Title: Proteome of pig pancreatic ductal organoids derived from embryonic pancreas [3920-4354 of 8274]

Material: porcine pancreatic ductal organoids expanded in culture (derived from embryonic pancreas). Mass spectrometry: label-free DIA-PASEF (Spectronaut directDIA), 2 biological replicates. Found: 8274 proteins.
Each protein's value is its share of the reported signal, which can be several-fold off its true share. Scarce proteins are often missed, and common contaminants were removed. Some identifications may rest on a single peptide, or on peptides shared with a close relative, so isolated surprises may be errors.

rank,gene,protein name,abundance (ppm)
3920,PMVK,Phosphomevalonate kinase,27
3921,CHMP4A,Charged multivesicular body protein 4A,27
3922,ABCC4,Cystic fibrosis transmembrane conductance regulator,27
3923,FKBP15,peptidylprolyl isomerase,27
3924,TBC1D20,TBC1 domain family member 20,27
3925,CSNK1D,Casein kinase I isoform delta,27
3926,FAM169A,Family with sequence similarity 169 member A,27
3927,RIOK3,Serine/threonine-protein kinase RIO3,27
3928,RPRD2,Regulation of nuclear pre-mRNA domain containing 2,27
3929,SIRT1,Deacetylase sirtuin-type domain-containing protein,27
3930,PDZD8,PDZ domain containing 8,27
3931,TLE5,"TLE family member 5, transcriptional modulator",27
3932,GGACT,Gamma-glutamylaminecyclotransferase,27
3933,WDR7,WD repeat domain 7,27
3934,WDR5B,WD repeat domain 5B,27
3935,MICALL1,MICAL like 1,27
3936,EHBP1,EH domain binding protein 1,27
3937,GPKOW,G-patch domain and KOW motifs-containing protein,27
3938,L2HGDH,"L-2-hydroxyglutarate dehydrogenase, mitochondrial",27
3939,MPHOSPH8,M-phase phosphoprotein 8,27
3940,KIF3B,Kinesin-like protein,27
3941,PARG,poly(ADP-ribose) glycohydrolase,27
3942,PDZD11,PDZ domain-containing protein 11,27
3943,INTS1,Integrator complex subunit 1,27
3944,CARNMT1,Carnosine N-methyltransferase,27
3945,SSH3,protein-serine/threonine phosphatase,27
3946,DDX52,RNA helicase,27
3947,PNPLA3,PNPLA domain-containing protein,27
3948,PLET1,Placenta-expressed transcript 1 protein,27
3949,TUSC3,Tumor suppressor candidate 3,27
3950,CCDC180,Coiled-coil domain containing 180,27
3951,RAB12,"RAB12, member RAS onco family",27
3952,NDUFAF3,NADH dehydrogenase [ubiquinone] 1 alpha subcomplex assembly factor 3,27
3953,GCC1,GRIP and coiled-coil domain containing 1,27
3954,TRAPPC9,Trafficking protein particle complex 9,27
3955,CSNK1G2,non-specific serine/threonine protein kinase,27
3956,LGALSL,Galectin,27
3957,NECTIN4,Nectin cell adhesion molecule 4,27
3958,CRTAP,Cartilage associated protein,27
3959,VPS72,Vacuolar protein sorting-associated protein 72 homolog,27
3960,VCPIP1,ubiquitinyl hydrolase 1,27
3961,PALM,Paralemmin-1,27
3962,MAEA,E3 ubiquitin-protein transferase MAEA,27
3963,HSPG2,Heparan sulfate proteoglycan 2,27
3964,RBBP6,"RB binding protein 6, ubiquitin ligase",27
3965,LYPD2,LY6/PLAUR domain containing 2,27
3966,BCAR1,"BCAR1 scaffold protein, Cas family member",26
3967,PARN,Poly(A)-specific ribonuclease PARN,26
3968,GOLM2,Protein GOLM2,26
3969,PCYOX1L,Prenylcysteine oxidase 1 like,26
3970,GSKIP,GSK3-beta interaction protein,26
3971,CBR4,3-ketoacyl-[acyl-carrier-protein] reductase beta subunit,26
3972,RCOR3,REST corepressor 3,26
3973,ORC2,Origin recognition complex subunit 2,26
3974,LRWD1,Leucine-rich repeat and WD repeat-containing protein 1,26
3975,CPTP,Ceramide-1-phosphate transfer protein,26
3976,MAOA,Amine oxidase [flavin-containing] A,26
3977,ASXL3,ASXL transcriptional regulator 3,26
3978,MED4,Mediator of RNA polymerase II transcription subunit 4,26
3979,MTMR14,Myotubularin related protein 14,26
3980,OGFOD3,2-oxoglutarate and iron dependent oxygenase domain containing 3,26
3981,NUBP1,Cytosolic Fe-S cluster assembly factor NUBP1,26
3982,STX3,Syntaxin 3,26
3983,MISP3,A-kinase anchor protein 2 C-terminal domain-containing protein,26
3984,SOAT1,O-acyltransferase,26
3985,COL14A1,Collagen alpha-1(XIV) chain,26
3986,TOP3B,DNA topoisomerase,26
3987,RBFOX2,RNA binding protein fox-1 homolog 2,26
3988,ZNFX1,Zinc finger NFX1-type containing 1,26
3989,CIC,Capicua transcriptional repressor,26
3990,IRAK4,Interleukin-1 receptor-associated kinase 4,26
3991,MAP3K20,Mitogen-activated protein kinase kinase kinase 20,26
3992,GNL2,Nucleolar GTP-binding protein 2,26
3993,SMAD4,Mothers against decapentaplegic homolog 4,26
3994,STARD5,StAR related lipid transfer domain containing 5,26
3995,MRPL30,Large ribosomal subunit protein uL30m,26
3996,ZNF185,Zinc finger protein 185 with LIM domain,26
3997,LRRC57,Leucine rich repeat containing 57,26
3998,AKAP12,A-kinase anchoring protein 12,26
3999,ZNF143,Zinc finger protein 143,26
4000,MRPL33,Large ribosomal subunit protein bL33m,26
4001,AKAP13,A-kinase anchoring protein 13,26
4002,CDK13,Cyclin dependent kinase 13,26
4003,C2CD5,C2 calcium dependent domain containing 5,26
4004,GAN,Gigaxonin,26
4005,GALNT4,Polypeptide N-acetylgalactosaminyltransferase,26
4006,FAF1,Fas associated factor 1,26
4007,GTF3C4,Ral transcription factor IIIC subunit 4,26
4008,NADK2,"NAD kinase 2, mitochondrial",26
4009,UBR1,E3 ubiquitin-protein ligase,26
4010,PACS1,Phosphofurin acidic cluster sorting protein 1,26
4011,SLC7A1,Solute carrier family 7 member 1,26
4012,PBK,Protein kinase domain-containing protein,26
4013,ISCU,Iron-sulfur cluster assembly enzyme,26
4014,BRD2,Bromodomain-containing protein 2,26
4015,CWC22,Pre-mRNA-splicing factor CWC22 homolog,26
4016,ZNF638,Zinc finger protein 638,26
4017,RFK,riboflavin kinase,26
4018,MEIS1,Homeobox protein Meis1,26
4019,ACAD11,Acyl-CoA dehydrogenase family member 11,26
4020,SPART,Spartin,26
4021,LCMT1,Leucine carboxyl methyltransferase 1,26
4022,HPF1,Histone PARylation factor 1,26
4023,ELMOD2,ELMO domain containing 2,26
4024,DTX3L,E3 ubiquitin-protein ligase,26
4025,YJU2,Splicing factor YJU2,26
4026,MAGED1,Melanoma-associated antigen D1,26
4027,GEMIN4,Gem nuclear organelle associated protein 4,26
4028,FBXO22,F-box only protein 22 isoform a,26
4029,MICALL2,MICAL like 2,26
4030,DNAH8,Dynein axonemal heavy chain 8,26
4031,NUDT1,Oxidized purine nucleoside triphosphate hydrolase,26
4032,TFIP11,Tuftelin-interacting protein 11,26
4033,DDX19B,RNA helicase,26
4034,CENPU,Centromere protein U,26
4035,CAPN7,Calpain-7,26
4036,SYNRG,Synergin gamma,26
4037,ZBTB7B,Zinc finger and BTB domain containing 7B,26
4038,EHMT2,Euchromatic histone lysine methyltransferase 2,26
4039,OSBPL11,Oxysterol binding protein like 11,26
4040,PLEKHA7,Pleckstrin homology domain containing A7,26
4041,NUDCD3,NudC domain containing 3,26
4042,WDR37,WD repeat-containing protein 37,26
4043,TBC1D1,TBC1 domain family member 1,26
4044,NAA20,N-alpha-acetyltransferase 20,26
4045,NDUFAF1,"Complex I intermediate-associated protein 30, mitochondrial",26
4046,BRD3,Bromodomain containing 3,26
4047,PDX1,Pancreas/duodenum homeobox protein 1,26
4048,ACYP1,Acylphosphatase-1,26
4049,MT-CYB,Cytochrome b,26
4050,MTMR1,"Phosphatidylinositol-3,5-bisphosphate 3-phosphatase",26
4051,RPP38,Ribosomal protein eL8/eL30/eS12/Gadd45 domain-containing protein,26
4052,CEBPB,CCAAT/enhancer-binding protein,26
4053,EMC10,ER membrane protein complex subunit 10,26
4054,HOOK2,Hook microtubule tethering protein 2,26
4055,VARS2,"Valine--tRNA ligase, mitochondrial",26
4056,ARL2BP,ADP-ribosylation factor-like protein 2-binding protein,26
4057,VPS26C,VPS26 endosomal protein sorting factor C,26
4058,SLC49A4,Solute carrier family 49 member 4,26
4059,CLCC1,Chloride channel CLIC-like protein 1,26
4060,NDUFAF2,NADH:ubiquinone oxidoreductase complex assembly factor 2,26
4061,FBXO3,F-box only protein 3,25
4062,LPCAT4,Lysophosphatidylcholine acyltransferase 4,25
4063,RFC1,Replication factor C subunit 1,25
4064,CFAP298,Cilia and flagella associated protein 298,25
4065,TBC1D2,"TBC1 domain family, member 2",25
4066,FBXO4,F-box only protein 4,25
4067,ZNF148,Zinc finger protein 148,25
4068,GTF2H1,Ral transcription factor IIH subunit 1,25
4069,ALS2CL,ALS2 C-terminal like,25
4070,PIK3R1,Phosphatidylinositol 3-kinase regulatory subunit alpha,25
4071,INTS10,Integrator complex subunit 10,25
4072,FBXO7,F-box protein 7,25
4073,PBX1,PBX homeobox 1,25
4074,GNPNAT1,Glucosamine 6-phosphate N-acetyltransferase,25
4075,MMP14,Matrix metalloproteinase-14,25
4076,ARMH3,Armadillo like helical domain containing 3,25
4077,GDE1,Glycerophosphodiester phosphodiesterase 1,25
4078,GTF2H2,General transcription factor IIH subunit,25
4079,RPS6KB1,Ribosomal protein S6 kinase,25
4080,PI4KB,Phosphatidylinositol 4-kinase beta,25
4081,TMA16,Translation machinery-associated protein 16,25
4082,ORC4,Origin recognition complex subunit 4,25
4083,KANK1,KN motif and ankyrin repeat domains 1,25
4084,SPC24,Kinetochore protein Spc24,25
4085,ABITRAM,Protein Abitram,25
4086,RPP40,Ribonuclease P/MRP subunit p40,25
4087,ACYP2,Acylphosphatase-2,25
4088,CYB561,Transmembrane ascorbate-dependent reductase CYB561,25
4089,METTL1,tRNA (guanine-N(7)-)-methyltransferase,25
4090,PYCARD,PYD and CARD domain containing,25
4091,B4GALT1,"Beta-1,4-galactosyltransferase",25
4092,PAAF1,Proteasomal ATPase associated factor 1,25
4093,FBXL20,F-box and leucine rich repeat protein 20,25
4094,INTS12,Integrator complex subunit 12,25
4095,DDX50,RNA helicase,25
4096,IKBKB,IkappaB kinase,25
4097,SLC17A5,Solute carrier family 17 member 5,25
4098,CDK5,Cell division protein kinase 5,25
4099,PLEKHA1,Pleckstrin homology domain containing A1,25
4100,SUMF2,Sulfatase modifying factor 2,25
4101,FXYD6,FXYD domain-containing ion transport regulator,25
4102,NELFE,Negative elongation factor complex member E,25
4103,MAPKAPK3,MAPK activated protein kinase 3,25
4104,GALNS,N-acetylgalactosamine-6-sulfatase,25
4105,SLC9A1,Sodium/hydrogen exchanger 1,25
4106,COMMD7,COMM domain containing 7,25
4107,GNPDA1,Glucosamine-6-phosphate isomerase,25
4108,VAC14,Protein VAC14 homolog,25
4109,RTKN,Rhotekin,25
4110,MTA1,Metastasis associated 1,25
4111,STX6,Syntaxin 6,25
4112,ZFAND2B,Zinc finger AN1-type containing 2B,25
4113,PIGK,GPI-anchor transamidase,25
4114,CADM1,Cell adhesion molecule 1,25
4115,SIGIRR,Single Ig and TIR domain containing,25
4116,POLE3,DNA polymerase epsilon subunit 3,25
4117,HSDL1,Inactive hydroxysteroid dehydrogenase-like protein 1,25
4118,PIGN,GPI ethanolamine phosphate transferase 1,25
4119,GET1,Guided entry of tail-anchored proteins factor 1,25
4120,ALG2,"Alpha-1,3/1,6-mannosyltransferase ALG2",25
4121,PATJ,PATJ crumbs cell polarity complex component,25
4122,RIPK3,Receptor interacting serine/threonine kinase 3,25
4123,PSEN2,Presenilin-2,25
4124,RSL24D1,Probable ribosome biogenesis protein RLP24,25
4125,ECSIT,"Evolutionarily conserved signaling intermediate in Toll pathway, mitochondrial",25
4126,RMND5A,Required for meiotic nuclear division 5 homolog A,25
4127,FAM91A1,Family with sequence similarity 91 member A1,25
4128,PGM5,Phosphoglucomutase 5,25
4129,MLH1,DNA mismatch repair protein Mlh1,25
4130,SLA2,MHC class I antigen,25
4131,LIPA,sterol esterase,25
4132,DAPK3,Death associated protein kinase 3,25
4133,EMC6,ER membrane protein complex subunit 6,25
4134,NOP9,NOP9 nucleolar protein,25
4135,DFFA,DNA fragmentation factor subunit alpha,25
4136,ANKLE2,Ankyrin repeat and LEM domain containing 2,25
4137,TMEM65,Transmembrane protein 65,25
4138,AKTIP,AKT-interacting protein,25
4139,MED14,Mediator of RNA polymerase II transcription subunit 14,25
4140,PPP1R21,Protein phosphatase 1 regulatory subunit 21,25
4141,GCC2,GRIP and coiled-coil domain containing 2,25
4142,TBXAS1,Thromboxane-A synthase,25
4143,OPA3,"Optic atrophy 3 (Autosomal recessive, with chorea and spastic paraplegia)",25
4144,KIFBP,KIF-binding protein,25
4145,TRMT2A,tRNA (uracil(54)-C(5))-methyltransferase,25
4146,MAP1B,Microtubule associated protein 1B,25
4147,TMED3,Transmembrane p24 trafficking protein 3,25
4148,MPC1,Mitochondrial pyruvate carrier,25
4149,CCN1,CCN family member 1,25
4150,MMGT1,Membrane magnesium transporter,25
4151,ATF7IP,Activating transcription factor 7 interacting protein,25
4152,URB1,URB1 ribosome biosis homolog,25
4153,GEMIN2,Gem nuclear organelle associated protein 2,25
4154,DNAJB12,DnaJ heat shock protein family (Hsp40) member B12,25
4155,NT5C3A,5'-nucleotidase,24
4156,TTC4,Tetratricopeptide repeat domain 4,24
4157,SLAIN2,SLAIN motif family member 2,24
4158,NTMT1,N-terminal Xaa-Pro-Lys N-methyltransferase 1,24
4159,QPCTL,glutaminyl-peptide cyclotransferase,24
4160,USP25,Ubiquitin specific peptidase 25,24
4161,TOE1,"Target of EGR1, exonuclease",24
4162,RPIA,Ribose-5-phosphate isomerase,24
4163,EPN3,Epsin-3,24
4164,ABHD16A,Phosphatidylserine lipase ABHD16A,24
4165,TRIM33,RING-type E3 ubiquitin transferase,24
4166,UBE2J1,E2 ubiquitin-conjugating enzyme,24
4167,PRKAB1,5'-AMP-activated protein kinase subunit beta-1,24
4168,DHPS,Deoxyhypusine synthase,24
4169,PIK3R2,Phosphoinositide-3-kinase regulatory subunit 2,24
4170,ERI1,Exoribonuclease 1,24
4171,SLC29A1,Equilibrative nucleoside transporter 1 isoform 2,24
4172,VPS39,VPS39 subunit of HOPS complex,24
4173,CD14,Monocyte differentiation antigen CD14,24
4174,FCHO2,F-BAR domain only protein 2,24
4175,CERS5,Ceramide synthase 5,24
4176,ENPP5,Ectonucleotide pyrophosphatase/phosphodiesterase family member 5,24
4177,POGZ,Pogo transposable element derived with ZNF domain,24
4178,NCOR1,Nuclear receptor corepressor 1,24
4179,REPS1,RALBP1 associated Eps domain containing 1,24
4180,RING1,E3 ubiquitin-protein ligase RING1,24
4181,ZDHHC3,Palmitoyltransferase,24
4182,CMC1,COX assembly mitochondrial protein,24
4183,VPS33B,Vacuolar protein sorting-associated protein 33B,24
4184,UGT8,UDP glycosyltransferase 8,24
4185,KCTD14,BTB domain-containing protein,24
4186,ABCC1,Multidrug resistance-associated protein 1,24
4187,MINK1,non-specific serine/threonine protein kinase,24
4188,MTMR2,Myotubularin-related protein 2,24
4189,LACTB,Lactamase beta,24
4190,TLR3,Toll-like receptor 3,24
4191,FHIP2A,FHF complex subunit HOOK interacting protein 2A,24
4192,GTPBP10,GTP-binding protein 10,24
4193,PIGU,Phosphatidylinositol glycan anchor biosynthesis class U,24
4194,AP1S2,AP complex subunit sigma,24
4195,PIGT,Phosphatidylinositol glycan anchor biosynthesis class T,24
4196,TMED1,Transmembrane emp24 domain-containing protein 1,24
4197,PEMT,Phosphatidylethanolamine N-methyltransferase,24
4198,URB2,URB2 ribosome biogenesis homolog,24
4199,USE1,Vesicle transport protein USE1,24
4200,RBM15B,Putative RNA-binding protein 15B,24
4201,F3,Tissue factor,24
4202,ARFGEF2,ADP ribosylation factor guanine nucleotide exchange factor 2,24
4203,DMXL1,Dmx like 1,24
4204,HMGA2,High mobility group AT-hook 2,24
4205,FOXRED1,FAD-dependent oxidoreductase domain-containing protein 1,24
4206,BCL2A1,5-formyltetrahydrofolate cyclo-ligase,24
4207,POLR2K,"RNA polymerase II, I and III subunit K",24
4208,FILIP1L,Filamin A interacting protein 1 like,24
4209,EIF1AD,Probable RNA-binding protein EIF1AD,24
4210,TIMM22,Mitochondrial import inner membrane translocase subunit TIM22,24
4211,MAFG,Transcription factor MafG,24
4212,CCDC167,Coiled-coil domain-containing protein 167,24
4213,NAB1,NGFI-A binding protein 1,24
4214,ARHGAP12,Rho GTPase activating protein 12,24
4215,PLEKHA5,Pleckstrin homology domain containing A5,24
4216,DSG3,Desmoglein 3,24
4217,UBAP2,Ubiquitin associated protein 2,24
4218,PTPN2,Tyrosine-protein phosphatase non-receptor type,24
4219,CALCOCO2,Calcium-binding and coiled-coil domain-containing protein 2,24
4220,WDR70,WD repeat-containing protein 70,24
4221,ZNF593,Zinc finger protein 593,24
4222,SLC12A6,Solute carrier family 12 member 6,24
4223,FRA10AC1,"Fragile site, folic acid type, rare, fra(10)(q23.3) or fra(10)(q24.2) candidate 1",24
4224,MIOS,Meiosis regulator for oocyte development,24
4225,ZC3H7B,Zinc finger CCCH-type containing 7B,24
4226,NKIRAS2,NF-kappa-B inhibitor-interacting Ras-like protein 2,24
4227,VPS53,Vacuolar protein sorting-associated protein 53 homolog,24
4228,WDR89,WD repeat-containing protein 89,24
4229,RBM12B,RNA binding motif protein 12B,24
4230,VPS16,Vacuolar protein sorting-associated protein 16 homolog,24
4231,RELL1,RELT like 1,24
4232,FAM118B,Protein FAM118B,24
4233,ACBD5,Acyl-CoA-binding domain-containing protein 5,24
4234,COMTD1,Catechol O-methyltransferase domain-containing protein 1,24
4235,MRPS18B,Small ribosomal subunit protein mS40,24
4236,ASCC1,K Homology domain-containing protein,24
4237,ECE1,Endothelin-converting enzyme 1,24
4238,ZMIZ2,"Zinc finger, MIZ-type containing 2",24
4239,TMEM97,Transmembrane protein 97,23
4240,NANP,N-acetylneuraminic acid phosphatase,23
4241,MED6,Mediator of RNA polymerase II transcription subunit 6,23
4242,TXNIP,Thioredoxin-interacting protein,23
4243,CASP9,Caspase 9,23
4244,TARBP1,TAR (HIV-1) RNA binding protein 1,23
4245,RRP1B,Ribosomal RNA processing 1B,23
4246,RNF181,E3 ubiquitin-protein ligase RNF181,23
4247,FRRS1,Ferric chelate reductase 1,23
4248,PHKG2,phosphorylase kinase,23
4249,AKT1,non-specific serine/threonine protein kinase,23
4250,RRM2,Ribonucleoside-diphosphate reductase subunit M2,23
4251,UQCC1,Ubiquinol-cytochrome c reductase complex assembly factor 1,23
4252,TMEM41A,Transmembrane protein 41A,23
4253,GXYLT1,Glucoside xylosyltransferase 1,23
4254,AMFR,E3 ubiquitin-protein ligase AMFR,23
4255,HTRA1,HtrA serine peptidase 1,23
4256,BSDC1,BSD domain containing 1,23
4257,DHX16,Pre-mRNA-splicing factor ATP-dependent RNA helicase DHX16,23
4258,ADHFE1,"Hydroxyacid-oxoacid transhydrogenase, mitochondrial",23
4259,FBXO6,F-box protein 6,23
4260,TRAPPC11,Trafficking protein particle complex subunit 11,23
4261,DUSP3,Dual specificity protein phosphatase,23
4262,KMO,Kynurenine 3-monooxygenase,23
4263,SELENOK,Selenoprotein K,23
4264,GATC,"Glutamyl-tRNA(Gln) amidotransferase subunit C, mitochondrial",23
4265,TRAPPC13,Trafficking protein particle complex subunit 13,23
4266,ITPK1,Inositol-tetrakisphosphate 1-kinase,23
4267,PARS2,proline--tRNA ligase,23
4268,PEX11B,Peroxisomal biogenesis factor 11 beta,23
4269,CD38,ADP-ribosyl cyclase/cyclic ADP-ribose hydrolase 1,23
4270,HSD17B7,3beta-hydroxysteroid 3-dehydrogenase,23
4271,HCCS,Holocytochrome c-type synthase,23
4272,TUBGCP4,Gamma-tubulin complex component,23
4273,TTC1,Tetratricopeptide repeat domain 1,23
4274,HSD17B8,(3R)-3-hydroxyacyl-CoA dehydrogenase,23
4275,THUMPD2,THUMP domain containing 2,23
4276,BOD1L1,Biorientation of chromosomes in cell division 1 like 1,23
4277,RUFY2,RUN and FYVE domain containing 2,23
4278,PHF3,PHD finger protein 3,23
4279,VPS50,VPS50 subunit of EARP/GARPII complex,23
4280,AGO2,Argonaute RISC catalytic component 2,23
4281,GGTA1,"N-acetyllactosaminide alpha-1,3-galactosyltransferase",23
4282,SEPHS2,"Selenide, water dikinase 2",23
4283,GAS6,Growth arrest specific 6,23
4284,NR3C1,Glucocorticoid receptor,23
4285,TOR1B,Torsin,23
4286,DHX34,DExH-box helicase 34,23
4287,FYCO1,FYVE and coiled-coil domain-containing protein 1,23
4288,MFF,Mitochondrial fission factor,23
4289,HEATR5B,HEAT repeat containing 5B,23
4290,EXOC6B,Exocyst complex component,23
4291,DVL3,Dishevelled segment polarity protein 3,23
4292,RABIF,RAB interacting factor,23
4293,SMG8,Nonsense-mediated mRNA decay factor SMG8,23
4294,VANGL1,Vang-like protein,23
4295,TRAM2,Translocation associated membrane protein 2,23
4296,UBP1,Upstream binding protein 1,23
4297,SS18,SS18 subunit of BAF chromatin remodeling complex,23
4298,CDC40,Cell division cycle 40,23
4299,FRYL,FRY like transcription coactivator,23
4300,SPP1,Osteopontin,23
4301,ALG12,Mannosyltransferase,23
4302,GID8,GID complex subunit 8 homolog,23
4303,BCS1L,Mitochondrial chaperone BCS1,23
4304,STAG1,Cohesin subunit SA,23
4305,RABAC1,Prenylated Rab acceptor protein 1,23
4306,TPD52L1,TPD52 like 1,23
4307,ARID4A,AT-rich interaction domain 4A,22
4308,TAX1BP1,Tax1 binding protein 1,22
4309,NBEAL1,Neurobeachin-like 1,22
4310,RBM6,RNA binding motif protein 6,22
4311,PRIM2,DNA primase large subunit,22
4312,DDB2,DNA damage-binding protein 2,22
4313,ECHDC3,"Enoyl-CoA hydratase domain-containing protein 3, mitochondrial",22
4314,KATNA1,Katanin p60 ATPase-containing subunit A1,22
4315,NKRF,NFKB repressing factor,22
4316,POLR3A,DNA-directed RNA polymerase subunit,22
4317,TIMM17B,Mitochondrial import inner membrane translocase subunit TIM17,22
4318,WDR41,WD repeat domain 41,22
4319,TBC1D10A,TBC1 domain family member 10A,22
4320,TSSC4,U5 small nuclear ribonucleoprotein TSSC4,22
4321,TRIM52,Tripartite motif containing 52,22
4322,STAT5B,Signal transducer and activator of transcription 5B,22
4323,TDG,Thymine DNA glycosylase,22
4324,MIER1,Mesoderm induction early response protein 1,22
4325,CRIPT,Cysteine-rich PDZ-binding protein,22
4326,HOMER3,Homer scaffold protein 3,22
4327,CD70,CD70 antigen,22
4328,SAMD1,Sterile alpha motif domain containing 1,22
4329,UPF3B,UPF3B regulator of nonsense mediated mRNA decay,22
4330,RUSF1,RUS family member 1,22
4331,DLG3,Discs large MAGUK scaffold protein 3,22
4332,DDX51,ATP-dependent RNA helicase,22
4333,EFR3A,EFR3 homolog A,22
4334,IQGAP3,IQ motif containing GTPase activating protein 3,22
4335,RNASEH2C,Ribonuclease H2 subunit C,22
4336,WDTC1,WD and tetratricopeptide repeats 1,22
4337,FDX2,"Ferredoxin-2, mitochondrial",22
4338,ARFGAP1,ADP ribosylation factor GTPase activating protein 1,22
4339,PFKFB4,"6-phosphofructo-2-kinase/fructose-2,6-biphosphatase 4",22
4340,MBD2,Methyl-CpG binding domain protein 2,22
4341,TAF9B,TATA-box binding protein associated factor 9b,22
4342,TMEM199,Transmembrane protein 199,22
4343,COX6A1,Cytochrome c oxidase subunit,22
4344,RAI14,Ankycorbin,22
4345,YTHDC2,YTH domain containing 2,22
4346,DDA1,DET1- and DDB1-associated protein 1,22
4347,NFYB,Nuclear transcription factor Y subunit beta,22
4348,SFSWAP,Splicing factor SWAP,22
4349,MRPL54,Large ribosomal subunit protein mL54,22
4350,H2BC4,Histone H2A/H2B/H3 domain-containing protein,22
4351,RB1CC1,RB1 inducible coiled-coil 1,22
4352,MCM3AP,Minichromosome maintenance complex component 3 associated protein,22
4353,ASS1,Argininosuccinate synthase,22
4354,CHKB,ethanolamine kinase,22